# MAT2A – S-adenosylmethionine synthase in Felis catus

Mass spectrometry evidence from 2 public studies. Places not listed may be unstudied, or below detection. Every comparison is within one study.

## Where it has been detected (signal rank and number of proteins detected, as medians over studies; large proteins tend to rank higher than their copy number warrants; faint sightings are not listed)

- renal cortex [#650 of 2600 (1 study)]
- renal medulla [#880 of 2400 (1 study)]
- oocytes [#1200 of 3200 (1 study)]